# Fib_succ_major domain-containing protein (BT_3740) in Bacteroides thetaiotaomicron [Q8A1C6]

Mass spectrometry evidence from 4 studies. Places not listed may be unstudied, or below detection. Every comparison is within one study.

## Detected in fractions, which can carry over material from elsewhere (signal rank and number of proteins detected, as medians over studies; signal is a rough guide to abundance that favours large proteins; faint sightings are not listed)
  cultured cells, outer membrane vesicles | no. 75 of 760 (1 study)
  cultured cells, membranes | no. 880 of 3200 (1 study)

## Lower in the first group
  Bacteroides thetaiotaomicron VPI-5482 cultures in minimal medium; egg-white protein vs yeast protein as sole carbon source: quantified only in Yeast protein (n=4)
  outer membrane vesicles from cultures of Bacteroides thetaiotaomicron VPI-5482; glucose-6-phosphate dehydrogenase (BT1221) deletion vs wild type: 1.5x (n=5)
  whole cells of Bacteroides thetaiotaomicron VPI-5482; rokA deletion in ppGpp0 background vs ppGpp0 alone: 2x (n=6)